**Homo sapiens WNK4 – Serine/threonine-protein kinase WNK4 [Q96J92]**

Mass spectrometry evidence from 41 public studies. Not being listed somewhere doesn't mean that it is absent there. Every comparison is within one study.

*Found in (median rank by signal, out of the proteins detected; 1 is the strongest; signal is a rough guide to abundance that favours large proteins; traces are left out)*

- OV81.2 cells; #2100 of 7200 (1 study)
- A375R cells; #2100 of 5600 (1 study)
- KCNR cells; #3000 of 8700 (1 study)
- aortic smooth muscle cells; #2300 of 5300 (1 study)
- Mast97 cells; #3200 of 8700 (1 study)
- sperm; #2600 of 5000 (1 study)
- MAST109 cells; #3500 of 8700 (1 study)
- H460 cells; #3200 of 6500 (1 study)
- skeletal muscle; #3000 of 5100 (1 study)
- OVCAR-8 cells; #3700 of 6600 (1 study)
- HT-1080 cells; #4500 of 8900 (1 study)
- A375 cells; #3900 of 6200 (7 studies, 3000 to 4800)
- PC-3 cells; #4400 of 7600 (3 studies, 3600 to 4400)
- HMC3 cells; #4900 of 8200 (1 study)
- K562 cells; #4700 of 7400 (6 studies, 2600 to 5400)
- MD55A3 cells; #5400 of 7700 (1 study)
- mammary xenograft tumor (Homo sapiens with Mus musculus); #5600 of 8100 (1 study)
- kidney tubular epithelial cells; #6300 of 9200 (1 study)
- HCT116 cells; #6200 of 9000 (1 study)
- embryoid bodies; #6500 of 9500 (1 study)
- induced pluripotent stem cells; #6500 of 9600 (1 study)

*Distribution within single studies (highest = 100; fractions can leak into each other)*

- HCC1569 cells 100, BT-549 cells 64, HCC1187 cells 26, HCC1937 cells 26, down to SK-BR-3 cells 17
- HCC1419 cells 100, BT-20 cells 11, HCC1143 cells 11, HCC38 cells 10, down to SUM149PT cells 8
- SK-MEL-1 cells 100, A375 cells 37, G-361 cells 33, SK-MEL-3 cells 13, down to RPMI-7951 cells 3

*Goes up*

- human A375 melanoma cells; CR-1-31-B (10 nM, 36 h) vs DMSO: 1.9x (n=4)
- BRAF-inhibitor-resistant human A375R melanoma cells selected with PLX4032 vs human A375 melanoma cells; BRAF-inhibitor-resistant A375R vs parental A375, both DMSO-treated: 1.7x (n=4)
- human HT-1080 cells; NCGC-6782 (1 µM, 24 h) vs DMSO: 2.4x (n=4)
- H9 human embryonic stem cells differentiating into induced neurons by NGN2 induction; day 1 vs day 0 of neuronal differentiation: 1.7x (n=2)
- H9 human embryonic stem cells differentiating into induced neurons by NGN2 induction; day 2 vs day 0 of neuronal differentiation: 2.2x (n=2)
- H9 human embryonic stem cells differentiating into induced neurons by NGN2 induction; day 8 vs day 0 of neuronal differentiation: 2x (n=2)
- H9 human embryonic stem cells differentiating into induced neurons by NGN2 induction; day 10 vs day 0 of neuronal differentiation: 1.5x (n=2)
- H9 human embryonic stem cells differentiating into induced neurons by NGN2 induction; day 12 vs day 0 of neuronal differentiation: 1.4x (n=2)
- human K029A melanoma cells; chronic BRAF-inhibitor resistant vs parental, both DMSO-treated: 22x (n=3)
- human PC3 prostate cancer cells vs human RWPE-1 benign prostate epithelial cells; PC3 prostate cancer cells vs benign RWPE-1 cells, both in MEM: quantified only in PC3 (n=3)

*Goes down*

- human 1BR3-hTERT immortalized fibroblasts; 6 Gy irradiation (48 h) vs untreated, in PBRM1 knockout cells: 1.5x (n=2)
- human HT-1080 fibrosarcoma cells; elesclomol with CuCl2 vs vehicle (DMSO): 1.3x (n=3)
- human HT-1080 fibrosarcoma cells; RSL3 vs vehicle (DMSO): 1.7x (n=3)
- human Huh7 hepatoma cells; 10 mM FAC with copper vs 10 mM FAC alone: 1.5x (n=4)
- proliferative early-passage human IMR90 lung fibroblasts; DMAG-17 (3 days) vs untreated: quantified only in untreated (n=3)
- proliferative early-passage human IMR90 lung fibroblasts; serum starvation (0.01% FBS, 1 day) vs complete medium: 2x (n=3)
- human LX-2 hepatic stellate cell line lysates; TGF-β1 vs untreated: 1.7x (n=6)
- human WI-38 fibroblast cells; aging vs control: 4.3x

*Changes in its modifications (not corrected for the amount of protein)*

- S1217 phosphorylation (Q96J92): human 59M ovarian cancer cells; CT45 siRNA vs control siRNA, carboplatin: 1.8x lower (n=4)
- S680 phosphorylation (Q96J92): human RPE-1 retinal pigment epithelial cells; DYRK1A(WT)-SFB overexpression vs parental: 1.8x lower (n=4)
- S680 phosphorylation (Q96J92): human RPE-1 retinal pigment epithelial cells; kinase-dead DYRK1A(K188R)-SFB vs wild-type DYRK1A-SFB overexpression: 2.3x higher (n=4)